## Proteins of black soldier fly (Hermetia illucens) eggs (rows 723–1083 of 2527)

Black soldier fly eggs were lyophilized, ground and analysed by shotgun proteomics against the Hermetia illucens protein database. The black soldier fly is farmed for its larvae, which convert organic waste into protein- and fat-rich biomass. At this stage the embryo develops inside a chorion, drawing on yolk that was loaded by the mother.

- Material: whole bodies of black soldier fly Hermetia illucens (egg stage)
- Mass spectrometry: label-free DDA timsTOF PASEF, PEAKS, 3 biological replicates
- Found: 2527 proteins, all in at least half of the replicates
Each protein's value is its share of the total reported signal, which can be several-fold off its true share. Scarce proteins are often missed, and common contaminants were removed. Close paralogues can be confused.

rank,id,description,abundance (ppm),found in
723,XP_037925514.1,serine-rich adhesin for platelets-like isoform X3,13,2/3
724,XP_037923466.1,T-complex protein 1 subunit gamma,13,3/3
725,XP_037919218.1,RNA-binding protein squid isoform X2,12,3/3
726,XP_037920052.1,26S proteasome regulatory subunit 10B,12,3/3
727,XP_037914489.1,transmembrane protein 145,12,2/3
728,XP_037917165.1,trifunctional enzyme subunit beta mitochondrial,12,3/3
729,XP_037909869.1,26S proteasome regulatory subunit 4,12,3/3
730,XP_037913904.1,V-type proton ATPase catalytic subunit A,12,2/3
731,XP_037908765.1,importin subunit beta,12,3/3
732,XP_037916956.1,serine hydroxymethyltransferase cytosolic,12,3/3
733,XP_037915524.1,malonate--CoA ligase ACSF3 mitochondrial,12,3/3
734,XP_037917527.1,protein maelstrom 1,12,3/3
735,XP_037914597.1,sorting nexin-27-like isoform X2,12,2/3
736,XP_037916560.1,60S acidic ribosomal protein P1,12,3/3
737,XP_037902845.1,actin-5C,12,2/3
738,XP_037902884.1,holotricin-3-like,12,3/3
739,XP_037917046.1,proteasome subunit alpha type-4,12,3/3
740,XP_037906180.1,exocyst complex component 1,12,2/3
741,XP_037903868.1,serine/threonine-protein phosphatase PP2A 65 kDa regulatory subunit isoform X2,12,3/3
742,XP_037920621.1,60S ribosomal protein L7a,11,3/3
743,XP_037921121.1,40S ribosomal protein S14,11,3/3
744,XP_037902464.1,uncharacterized protein LOC119646163,11,3/3
745,XP_037910492.1,proliferating cell nuclear antigen,11,3/3
746,XP_037917255.1,ubiquitin carboxyl-terminal hydrolase 5,11,3/3
747,XP_037908599.1,UDP-glucose:glycoprotein glucosyltransferase,11,3/3
748,XP_037910875.1,general odorant-binding protein 99a-like,11,3/3
749,XP_037919902.1,nudC domain-containing protein 1,11,2/3
750,XP_037903221.1,proteasome subunit alpha type-5,11,3/3
751,XP_037908591.1,40S ribosomal protein S12,11,3/3
752,XP_037908275.1,proteasome subunit beta type-4,11,3/3
753,XP_037914566.1,hydroxyacyl-coenzyme A dehydrogenase mitochondrial-like,11,3/3
754,XP_037916681.1,stress-induced-phosphoprotein 1,11,3/3
755,XP_037909642.1,peroxiredoxin-6 isoform X3,11,3/3
756,XP_037919135.1,alcohol dehydrogenase class-3,11,3/3
757,XP_037916352.1,1 4-alpha-glucan-branching enzyme,11,3/3
758,XP_037919159.1,40S ribosomal protein S2,11,3/3
759,XP_037922489.1,acyl-coenzyme A thioesterase 9 mitochondrial-like,11,3/3
760,XP_037918806.1,glutamate dehydrogenase mitochondrial isoform X2,11,3/3
761,XP_037925068.1,fructose-bisphosphate aldolase isoform X3,11,3/3
762,XP_037903002.1,COP9 signalosome complex subunit 4,11,3/3
763,XP_037902963.1,NEDD8-conjugating enzyme UBE2F-like,10,3/3
764,XP_037911888.1,ATPase inhibitor A mitochondrial,10,3/3
765,XP_037904210.1,caprin homolog,10,3/3
766,XP_037923552.1,protein NASP homolog,10,3/3
767,XP_037924452.1,14-3-3 protein zeta isoform X1,10,2/3
768,XP_037920151.1,ATP-dependent RNA helicase WM6,10,3/3
769,XP_037915735.1,60S ribosomal protein L21,10,3/3
770,XP_037917908.1,WD repeat-containing protein 74,10,2/3
771,XP_037914699.1,probable proteasome subunit beta type-2,9.9,3/3
772,XP_037916850.1,protein farnesyltransferase/geranylgeranyltransferase type-1 subunit alpha,9.8,3/3
773,XP_037913687.1,uncharacterized protein LOC119653197,9.6,3/3
774,XP_037906399.1,protein daughter of sevenless,9.5,2/3
775,XP_037904146.1,microtubule-associated protein futsch-like isoform X1,9.4,3/3
776,XP_037908551.1,uncharacterized protein LOC119650103,9.4,3/3
777,XP_037907129.1,proteasome subunit beta type-7,9.3,3/3
778,XP_037920472.1,leucine--tRNA ligase cytoplasmic,9.2,3/3
779,XP_037914847.1,cathepsin L,9.1,3/3
780,XP_037917906.1,serine-rich adhesin for platelets,9,3/3
781,XP_037914749.1,T-complex protein 1 subunit theta,9,3/3
782,XP_037917204.1,threonine--tRNA ligase 1 cytoplasmic isoform X4,8.9,2/3
783,XP_037916414.1,40S ribosomal protein S11,8.9,3/3
784,XP_037918455.1,programmed cell death 6-interacting protein,8.9,3/3
785,XP_037923425.1,cullin-1,8.9,3/3
786,XP_037925321.1,plasminogen activator inhibitor 1 RNA-binding protein-like,8.9,3/3
787,XP_037902878.1,prostaglandin reductase 1-like,8.8,3/3
788,XP_037924954.1,heterogeneous nuclear ribonucleoprotein K isoform X1,8.8,3/3
789,XP_037905648.1,actin-related protein 3,8.7,3/3
790,XP_037924573.1,proteasome subunit alpha type-2,8.6,3/3
791,XP_037907222.1,phosphoglucomutase,8.6,3/3
792,XP_037916437.1,extracellular superoxide dismutase,8.6,3/3
793,XP_037910694.1,glutathione S-transferase 1-like,8.6,3/3
794,XP_037910289.1,lysosomal alpha-mannosidase isoform X3,8.6,3/3
795,XP_037904566.1,staphylococcal nuclease domain-containing protein 1,8.5,3/3
796,XP_037912812.1,protein RCC2 homolog,8.5,3/3
797,XP_037909440.1,nucleoplasmin-like protein,8.5,3/3
798,XP_037927131.1,SUMO-activating enzyme subunit 2,8.5,3/3
799,XP_037919243.1,obg-like ATPase 1,8.4,3/3
800,XP_037910590.1,probable 26S proteasome non-ATPase regulatory subunit 3,8.4,3/3
801,XP_037921263.1,40S ribosomal protein S10b,8.3,3/3
802,XP_037903840.1,non-specific lipid-transfer protein,8.3,3/3
803,XP_037910276.1,stathmin-1-A isoform X2,8.3,3/3
804,XP_037905767.1,60S ribosomal protein L18,8.2,3/3
805,XP_037926733.1,nascent polypeptide-associated complex subunit alpha,8.1,3/3
806,XP_037923759.1,beta-1 3-glucan-binding protein-like,8.1,3/3
807,XP_037911390.1,ATP-dependent RNA helicase vasa,8,3/3
808,XP_037926242.1,T-complex protein 1 subunit epsilon,8,3/3
809,XP_037908658.1,alcohol dehydrogenase [acceptor]-like,8,3/3
810,XP_037924040.1,E3 SUMO-protein ligase RanBP2,8,3/3
811,XP_037915582.1,60S ribosomal protein L18a,7.9,3/3
812,XP_037910745.1,ras-related protein Rab-11A,7.9,3/3
813,XP_037903122.1,juvenile hormone acid O-methyltransferase-like,7.9,3/3
814,XP_037922819.1,putative cysteine proteinase CG12163,7.8,3/3
815,XP_037923259.1,actin-related protein 1,7.8,3/3
816,XP_037924302.1,60S ribosomal protein L32,7.8,3/3
817,XP_037914522.1,26S proteasome non-ATPase regulatory subunit 5,7.7,3/3
818,XP_037907066.1,uncharacterized protein LOC119649133,7.7,3/3
819,XP_037907416.1,transcription factor BTF3 homolog 4-like,7.7,3/3
820,XP_037905842.1,nedd8-activating enzyme E1 catalytic subunit,7.7,3/3
821,XP_037916306.1,40S ribosomal protein S20,7.7,3/3
822,XP_037919674.1,chitooligosaccharidolytic beta-N-acetylglucosaminidase isoform X2,7.6,3/3
823,XP_037926887.1,farnesol dehydrogenase-like,7.5,3/3
824,XP_037913105.1,microtubule-associated protein RP/EB family member 1 isoform X2,7.5,3/3
825,XP_037922491.1,ubiquitin-conjugating enzyme E2 G1,7.5,3/3
826,XP_037924161.1,60S ribosomal protein L6,7.4,3/3
827,XP_037924946.1,tripeptidyl-peptidase 2,7.4,3/3
828,XP_037915011.1,hypoxia up-regulated protein 1,7.4,3/3
829,XP_037920287.1,endoplasmic reticulum metallopeptidase 1-like,7.4,3/3
830,XP_037917098.1,40S ribosomal protein S6,7.4,3/3
831,XP_037922069.1,F-box/WD repeat-containing protein 11 isoform X4,7.4,2/3
832,XP_037922941.1,3-ketoacyl-CoA thiolase mitochondrial,7.4,3/3
833,XP_037913868.1,60S ribosomal protein L22,7.3,3/3
834,XP_037914923.1,T-complex protein 1 subunit zeta,7.2,3/3
835,XP_037922803.1,60S ribosomal protein L30,7.2,3/3
836,XP_037916497.1,uncharacterized protein LOC119654920,7.2,3/3
837,XP_037907677.1,aldo-keto reductase family 1 member B1-like,7.2,3/3
838,XP_037913588.1,eukaryotic translation initiation factor 3 subunit A,7.1,3/3
839,XP_037912808.1,UDP-glycosyltransferase UGT5-like,7.1,3/3
840,XP_037908558.1,TBC1 domain family member 15,6.9,3/3
841,XP_037920308.1,hemoglobin F-I-like,6.8,3/3
842,XP_037917745.1,proteasome subunit beta type-5,6.8,3/3
843,XP_037910480.1,dipeptidyl peptidase 3,6.7,3/3
844,XP_037925631.1,'inosine-5''-monophosphate dehydrogenase,6.7,3/3
845,XP_037908845.1,aspartate aminotransferase cytoplasmic,6.7,3/3
846,XP_037907627.1,tyrosine--tRNA ligase cytoplasmic,6.7,3/3
847,XP_037922598.1,eIF-2-alpha kinase activator GCN1 isoform X2,6.7,3/3
848,XP_037922464.1,follicle cell protein 3C-1,6.7,3/3
849,XP_037926160.1,isoleucine--tRNA ligase cytoplasmic,6.6,3/3
850,XP_037917855.1,protein purity of essence,6.6,3/3
851,XP_037907449.1,eukaryotic translation initiation factor 3 subunit I,6.6,3/3
852,XP_037926979.1,uncharacterized protein LOC119661631 isoform X2,6.5,3/3
853,XP_037908347.1,catalase isoform X2,6.5,3/3
854,XP_037914283.1,fumarate hydratase mitochondrial-like isoform X3,6.4,2/3
855,XP_037914905.1,'coatomer subunit beta'',6.4,3/3
856,XP_037912743.1,DNA replication licensing factor Mcm6,6.4,3/3
857,XP_037914099.1,40S ribosomal protein S5,6.3,3/3
858,XP_037907349.1,DEAD-box helicase Dbp80,6.3,3/3
859,XP_037915731.1,valine--tRNA ligase isoform X2,6.2,3/3
860,XP_037914308.1,26S proteasome non-ATPase regulatory subunit 8,6.2,3/3
861,XP_037923583.1,T-complex protein 1 subunit eta,6.2,3/3
862,XP_037923107.1,40S ribosomal protein S25,6.1,3/3
863,XP_037909391.1,phosphoglycerate mutase 2,6.1,3/3
864,XP_037906898.1,eukaryotic translation initiation factor 4E1 isoform X2,6,3/3
865,XP_037923577.1,importin-9 isoform X2,6,3/3
866,XP_037921904.1,ras GTPase-activating protein-binding protein 2,6,3/3
867,XP_037918735.1,serine/threonine-protein kinase Smg1,6,3/3
868,XP_037903042.1,3-hydroxyacyl-CoA dehydrogenase type-2,6,3/3
869,XP_037907603.1,protein yellow,5.9,3/3
870,XP_037905443.1,phosphate carrier protein mitochondrial,5.9,3/3
871,XP_037912858.1,DNA replication licensing factor Mcm5,5.9,3/3
872,XP_037905550.1,importin-7,5.8,3/3
873,XP_037904023.1,acidic leucine-rich nuclear phosphoprotein 32 family member A isoform X2,5.8,2/3
874,XP_037912447.1,uncharacterized protein LOC119652406,5.8,3/3
875,XP_037924663.1,protein takeout-like,5.8,3/3
876,XP_037925296.1,ubiquitin carboxyl-terminal hydrolase 7,5.7,3/3
877,XP_037907249.1,heat shock protein 27-like,5.7,3/3
878,XP_037912369.1,peroxiredoxin-2 isoform X2,5.7,2/3
879,XP_037908634.1,probable medium-chain specific acyl-CoA dehydrogenase mitochondrial,5.7,3/3
880,XP_037922111.1,COP9 signalosome complex subunit 5,5.7,3/3
881,XP_037924311.1,cytosolic non-specific dipeptidase,5.6,3/3
882,XP_037914969.1,probable arginine--tRNA ligase cytoplasmic,5.6,3/3
883,XP_037910897.1,aminopeptidase N-like,5.6,2/3
884,XP_037924255.1,chromatin assembly factor 1 p55 subunit,5.5,3/3
885,XP_037909938.1,eukaryotic peptide chain release factor GTP-binding subunit ERF3A-like isoform X2,5.5,3/3
886,XP_037906799.1,proteasome subunit beta type-1 isoform X1,5.5,2/3
887,XP_037907564.1,thioredoxin-like protein 1,5.5,3/3
888,XP_037912809.1,phosphoribosylformylglycinamidine synthase,5.4,3/3
889,XP_037917113.1,uncharacterized protein LOC119655339,5.4,3/3
890,XP_037924608.1,protein takeout-like,5.4,3/3
891,XP_037906478.1,histidine triad nucleotide-binding protein 1,5.4,3/3
892,XP_037907782.1,spectrin alpha chain isoform X4,5.4,3/3
893,XP_037922891.1,40S ribosomal protein S13,5.4,3/3
894,XP_037919232.1,thymidylate synthase,5.4,3/3
895,XP_037922934.1,proteasome subunit beta type-6,5.4,3/3
896,XP_037918048.1,ubiquitin carboxyl-terminal hydrolase 7-like isoform X2,5.4,3/3
897,XP_037913932.1,protein DDI1 homolog 2,5.3,3/3
898,XP_037903685.1,uncharacterized protein LOC119647018,5.3,3/3
899,XP_037903323.1,DNA replication licensing factor Mcm3,5.2,3/3
900,XP_037922569.1,nodal modulator 1,5.2,3/3
901,XP_037912145.1,glucosidase 2 subunit beta,5.2,3/3
902,XP_037911153.1,trifunctional purine biosynthetic protein adenosine-3 isoform X2,5.2,3/3
903,XP_037909421.1,carnitine O-palmitoyltransferase 1 liver isoform isoform X2,5.2,3/3
904,XP_037920889.1,short-chain-enoyl-CoA hydratase-like,5.2,3/3
905,XP_037911365.1,40S ribosomal protein S21 isoform X2,5.2,3/3
906,XP_037904968.1,UTP--glucose-1-phosphate uridylyltransferase isoform X2,5.1,3/3
907,XP_037908211.1,DNA replication licensing factor Mcm7,5.1,3/3
908,XP_037911856.1,protein disulfide-isomerase A5,5.1,3/3
909,XP_037909122.1,eukaryotic translation initiation factor 3 subunit H,5.1,3/3
910,XP_037919718.1,NADH-ubiquinone oxidoreductase 75 kDa subunit mitochondrial,5.1,3/3
911,XP_037925122.1,single-stranded DNA-binding protein mitochondrial,5.1,3/3
912,XP_037911097.1,glutaredoxin 3,5.1,3/3
913,XP_037925847.1,26S proteasome non-ATPase regulatory subunit 12,5.1,3/3
914,XP_037913749.1,probable ATP-dependent RNA helicase DDX43,5,3/3
915,XP_037927116.1,uncharacterized protein LOC119661722,5,3/3
916,XP_037923109.1,kynurenine--oxoglutarate transaminase 3,5,3/3
917,XP_037920961.1,SUMO-conjugating enzyme UBC9-B,5,3/3
918,XP_037926440.1,nuclear pore membrane glycoprotein 210,5,3/3
919,XP_037918206.1,cAMP-dependent protein kinase type II regulatory subunit isoform X4,4.9,3/3
920,XP_037913305.1,saccharopine dehydrogenase-like oxidoreductase,4.9,2/3
921,XP_037914803.1,ATP synthase subunit gamma mitochondrial,4.9,2/3
922,XP_037918878.1,60S ribosomal protein L35,4.9,3/3
923,XP_037917860.1,general odorant-binding protein 99b-like,4.9,3/3
924,XP_037906230.1,uncharacterized protein LOC119648534,4.9,3/3
925,XP_037922832.1,transforming acidic coiled-coil-containing protein 2 isoform X2,4.9,3/3
926,XP_037923911.1,probable glutamine--tRNA ligase,4.9,3/3
927,XP_037913082.1,COP9 signalosome complex subunit 2,4.8,3/3
928,XP_037918763.1,uncharacterized protein LOC119656498 isoform X2,4.8,3/3
929,XP_037925470.1,eukaryotic translation initiation factor 4 gamma 3 isoform X1,4.8,3/3
930,XP_037919828.1,coactosin-like protein,4.8,3/3
931,XP_037914925.1,protein NipSnap,4.8,3/3
932,XP_037915060.1,mitochondrial import receptor subunit TOM70 isoform X2,4.8,3/3
933,XP_037918846.1,protein arginine N-methyltransferase 1-B,4.8,3/3
934,XP_037910740.1,60S ribosomal protein L24,4.7,3/3
935,XP_037925462.1,ubiquitin-conjugating enzyme E2 N,4.7,3/3
936,XP_037914922.1,eukaryotic translation initiation factor 3 subunit M,4.7,3/3
937,XP_037903055.1,cyclin-dependent kinase 1 isoform X1,4.7,3/3
938,XP_037923244.1,dolichyl-diphosphooligosaccharide--protein glycosyltransferase subunit 2,4.6,3/3
939,XP_037902735.1,,4.5,3/3
940,XP_037919303.1,FUN14 domain-containing protein 2 isoform X1,4.5,3/3
941,XP_037913078.1,cytochrome c oxidase subunit 5B mitochondrial-like,4.5,3/3
942,XP_037915069.1,uncharacterized protein LOC119653979,4.5,3/3
943,XP_037907509.1,GMP synthase [glutamine-hydrolyzing],4.5,2/3
944,XP_037918983.1,programmed cell death protein 4,4.5,3/3
945,XP_037917578.1,enoyl-[acyl-carrier-protein] reductase mitochondrial,4.5,3/3
946,XP_037927117.1,ubiquitin-conjugating enzyme E2-17 kDa,4.5,3/3
947,XP_037913573.1,NAD(P) transhydrogenase mitochondrial-like,4.5,2/3
948,XP_037914965.1,exportin-2,4.4,3/3
949,XP_037902706.1,vesicle-associated membrane protein-associated protein B/C-like,4.4,3/3
950,XP_037904983.1,protein LSM14 homolog A isoform X4,4.4,3/3
951,XP_037919193.1,transferrin,4.4,3/3
952,XP_037906024.1,FACT complex subunit spt16 isoform X2,4.4,2/3
953,XP_037920435.1,NADPH--cytochrome P450 reductase,4.4,3/3
954,XP_037910701.1,GTP-binding protein SAR1b,4.3,3/3
955,XP_037916023.1,actin-histidine N-methyltransferase,4.3,3/3
956,XP_037922970.1,proteasome subunit beta type-3,4.3,3/3
957,XP_037915997.1,venom serine carboxypeptidase,4.3,3/3
958,XP_037902644.1,FAS-associated factor 1,4.3,3/3
959,XP_037912745.1,glucosamine-6-phosphate isomerase isoform X1,4.3,3/3
960,XP_037917856.1,succinate dehydrogenase [ubiquinone] flavoprotein subunit mitochondrial,4.3,3/3
961,XP_037922240.1,tropomyosin-1 isoforms 9A/A/B isoform X20,4.3,3/3
962,XP_037915943.1,ubiquitin-conjugating enzyme E2 L3,4.3,3/3
963,XP_037919438.1,thioredoxin domain-containing protein 5 homolog isoform X1,4.3,3/3
964,XP_037919754.1,uncharacterized protein LOC119657070,4.2,3/3
965,XP_037926322.1,dihydrolipoyllysine-residue acetyltransferase component of pyruvate dehydrogenase complex mitochondrial isoform X1,4.2,3/3
966,XP_037921029.1,ubiquitin-like domain-containing CTD phosphatase 1,4.2,3/3
967,XP_037903846.1,troponin C-akin-1 protein isoform X1,4.2,3/3
968,XP_037905302.1,eukaryotic peptide chain release factor subunit 1,4.2,3/3
969,XP_037906057.1,deoxycytidylate deaminase,4.1,3/3
970,XP_037921733.1,dolichyl-diphosphooligosaccharide--protein glycosyltransferase 48 kDa subunit,4.1,3/3
971,XP_037917050.1,heat shock protein 75 kDa mitochondrial,4.1,3/3
972,XP_037927086.1,myosin-2 essential light chain isoform X2,4.1,3/3
973,XP_037902838.1,deoxyribose-phosphate aldolase,4.1,3/3
974,XP_037909048.1,heat shock protein 27-like,4.1,3/3
975,XP_037917753.1,ribose-5-phosphate isomerase,4.1,3/3
976,XP_037924443.1,ruvB-like helicase 1,4,3/3
977,XP_037920057.1,COP9 signalosome complex subunit 6,4,3/3
978,XP_037914791.1,ubiquitin conjugation factor E4 B,4,3/3
979,XP_037905325.1,ribosome maturation protein SBDS,4,3/3
980,XP_037919430.1,tubulin-folding cofactor B,4,3/3
981,XP_037923667.1,NADH-ubiquinone oxidoreductase 49 kDa subunit,3.9,3/3
982,XP_037924645.1,V-type proton ATPase subunit G,3.9,3/3
983,XP_037924340.1,uncharacterized protein LOC119660033,3.9,3/3
984,XP_037902495.1,phenoloxidase 2,3.8,3/3
985,XP_037915295.1,60S ribosomal protein L11 isoform X1,3.8,2/3
986,XP_037917729.1,60S ribosomal protein L27,3.8,3/3
987,XP_037916820.1,dnaJ homolog subfamily C member 13,3.8,3/3
988,XP_037920762.1,mitochondrial-processing peptidase subunit alpha,3.8,3/3
989,XP_037915382.1,importin subunit alpha-3,3.8,3/3
990,XP_037906386.1,venom dipeptidyl peptidase 4 isoform X2,3.8,3/3
991,XP_037911662.1,phosphoinositide 3-kinase regulatory subunit 4,3.8,3/3
992,XP_037925577.1,UV excision repair protein RAD23 homolog A,3.8,3/3
993,XP_037914921.1,cysteine--tRNA ligase cytoplasmic,3.8,3/3
994,XP_037915669.1,carboxypeptidase Q-like isoform X1,3.8,3/3
995,XP_037918321.1,general odorant-binding protein 99a-like,3.8,3/3
996,XP_037923910.1,kelch repeat and BTB domain-containing protein 3-like,3.8,3/3
997,XP_037923825.1,ribonucleoside-diphosphate reductase subunit M2,3.8,3/3
998,XP_037919151.1,protein SMG8,3.7,3/3
999,XP_037921051.1,annexin B10 isoform X2,3.7,3/3
1000,XP_037908862.1,glutamate synthase,3.7,2/3
1001,XP_037925071.1,serine/threonine-protein phosphatase alpha-1 isoform isoform X1,3.7,3/3
1002,XP_037906720.1,L-lactate dehydrogenase,3.7,3/3
1003,XP_037923990.1,phosphatidylinositol 3-kinase catalytic subunit type 3,3.6,3/3
1004,XP_037907287.1,hsp90 co-chaperone Cdc37,3.6,3/3
1005,XP_037910173.1,rootletin,3.6,3/3
1006,XP_037917477.1,eukaryotic translation initiation factor 2 subunit 1,3.6,3/3
1007,XP_037919969.1,NIF3-like protein 1,3.6,3/3
1008,XP_037923852.1,transcription factor BTF3 homolog 4,3.6,3/3
1009,XP_037923952.1,eukaryotic translation initiation factor 6,3.6,3/3
1010,XP_037916612.1,proteasomal ubiquitin receptor ADRM1 homolog isoform X1,3.6,3/3
1011,XP_037920195.1,nuclear pore complex protein Nup93-1-like,3.6,3/3
1012,XP_037903866.1,40S ribosomal protein S24,3.6,3/3
1013,XP_037925491.1,E3 ubiquitin-protein ligase HUWE1,3.6,3/3
1014,XP_037907032.1,uncharacterized protein LOC119649100 isoform X1,3.5,2/3
1015,XP_037903543.1,protein rigor mortis isoform X2,3.5,3/3
1016,XP_037911533.1,eukaryotic translation initiation factor 3 subunit D,3.5,3/3
1017,XP_037908251.1,cilia- and flagella-associated protein 157,3.5,3/3
1018,XP_037920135.1,probable nuclear transport factor 2 isoform X1,3.5,3/3
1019,XP_037902864.1,beta-ureidopropionase,3.5,3/3
1020,XP_037914001.1,sarcoplasmic calcium-binding protein,3.4,3/3
1021,XP_037920186.1,actin-related protein 2 isoform X2,3.4,3/3
1022,XP_037917090.1,FACT complex subunit Ssrp1,3.4,3/3
1023,XP_037906139.1,serine protease nudel,3.4,3/3
1024,XP_037905916.1,ADP-ribose glycohydrolase OARD1-like,3.4,3/3
1025,XP_037907941.1,3-oxoacyl-[acyl-carrier-protein] reductase FabG-like,3.4,3/3
1026,XP_037908139.1,dehydrogenase/reductase SDR family member 4-like,3.4,3/3
1027,XP_037905997.1,26S proteasome non-ATPase regulatory subunit 4,3.4,3/3
1028,XP_037909465.1,protein MEMO1,3.3,3/3
1029,XP_037914588.1,pyruvate dehydrogenase E1 component subunit alpha mitochondrial-like isoform X2,3.3,2/3
1030,XP_037906341.1,nuclear valosin-containing protein-like isoform X1,3.3,3/3
1031,XP_037925203.1,eukaryotic translation initiation factor 2 subunit 3,3.3,3/3
1032,XP_037904418.1,alpha-soluble NSF attachment protein isoform X1,3.3,3/3
1033,XP_037926061.1,serine/threonine-protein phosphatase 2B catalytic subunit 3-like isoform X5,3.3,2/3
1034,XP_037915965.1,apolipoprotein D-like isoform X1,3.3,3/3
1035,XP_037918276.1,actin-related protein 2/3 complex subunit 5,3.3,3/3
1036,XP_037920777.1,glyoxalase domain-containing protein 4,3.3,3/3
1037,XP_037902436.1,cGMP-dependent protein kinase isozyme 2 forms cD4/T1/T3A/T3B isoform X1,3.3,2/3
1038,XP_037917686.1,elongin-C isoform X2,3.3,3/3
1039,XP_037907410.1,NADH dehydrogenase [ubiquinone] 1 alpha subcomplex subunit 9 mitochondrial,3.3,3/3
1040,XP_037924271.1,eukaryotic translation initiation factor 1A X-chromosomal,3.2,3/3
1041,XP_037917702.1,spectrin beta chain isoform X7,3.2,2/3
1042,XP_037910086.1,uncharacterized protein DDB_G0271670 isoform X1,3.2,2/3
1043,XP_037907341.1,rhodanese domain-containing protein CG4456-like,3.2,3/3
1044,XP_037921700.1,protein stunted isoform X1,3.2,3/3
1045,XP_037923878.1,DNA damage-binding protein 1,3.2,3/3
1046,XP_037917882.1,aminoacyl tRNA synthase complex-interacting multifunctional protein 1,3.2,3/3
1047,XP_037911843.1,cytochrome c oxidase subunit 4 isoform 1 mitochondrial,3.2,2/3
1048,XP_037915502.1,alpha-glucosidase 2,3.2,3/3
1049,XP_037923480.1,aspartate--tRNA ligase cytoplasmic,3.2,3/3
1050,XP_037925244.1,V-type proton ATPase subunit C isoform X5,3.2,3/3
1051,XP_037924053.1,UMP-CMP kinase,3.2,3/3
1052,XP_037910149.1,glutamyl aminopeptidase-like isoform X1,3.1,3/3
1053,XP_037913268.1,nuclear pore complex protein Nup98-Nup96,3.1,3/3
1054,XP_037923314.1,dual specificity mitogen-activated protein kinase kinase 2,3.1,3/3
1055,XP_037915581.1,activator of 90 kDa heat shock protein ATPase homolog 1,3.1,3/3
1056,XP_037908246.1,signal recognition particle receptor subunit beta,3.1,3/3
1057,XP_037908355.1,rutC family protein UK114 isoform X1,3.1,3/3
1058,XP_037923407.1,serine protease inhibitor 88Ea-like isoform X2,3,3/3
1059,XP_037905337.1,cold shock domain-containing protein CG9705,3,3/3
1060,XP_037912676.1,nuclear pore complex protein Nup154 isoform X2,3,2/3
1061,XP_037905674.1,inositol monophosphatase 1,3,3/3
1062,XP_037922940.1,dynactin subunit 1 isoform X8,3,3/3
1063,XP_037905825.1,tyrosine-protein phosphatase non-receptor type 61F,3,3/3
1064,XP_037917461.1,GPI mannosyltransferase 4,3,3/3
1065,XP_037919505.1,ubiquitin carboxyl-terminal hydrolase 45,3,3/3
1066,XP_037921134.1,mitochondrial amidoxime-reducing component 1-like,3,3/3
1067,XP_037920550.1,platelet-activating factor acetylhydrolase IB subunit beta homolog,3,3/3
1068,XP_037918618.1,ubiquilin-1,2.9,3/3
1069,XP_037902892.1,60S ribosomal protein L38,2.9,3/3
1070,XP_037915262.1,proline dehydrogenase 1 mitochondrial isoform X3,2.9,2/3
1071,XP_037906087.1,ubiquitin-conjugating enzyme E2 C,2.9,3/3
1072,XP_037914815.1,coatomer subunit delta,2.9,3/3
1073,XP_037913706.1,protein phosphatase 1B isoform X1,2.9,2/3
1074,XP_037923415.1,probable protein phosphatase CG10417,2.9,3/3
1075,XP_037913171.1,ran GTPase-activating protein,2.9,3/3
1076,XP_037915561.1,diphthine methyltransferase,2.9,3/3
1077,XP_037904247.1,RNA-binding protein lark,2.9,3/3
1078,XP_037926559.1,glutamine synthetase 1 mitochondrial-like,2.9,3/3
1079,XP_037925685.1,coatomer subunit epsilon,2.9,3/3
1080,XP_037914450.1,heterogeneous nuclear ribonucleoprotein U isoform X2,2.9,3/3
1081,XP_037907679.1,aldo-keto reductase family 1 member B1-like,2.8,3/3
1082,XP_037924552.1,mesencephalic astrocyte-derived neurotrophic factor homolog,2.8,3/3
1083,XP_037913768.1,ferrochelatase mitochondrial,2.8,3/3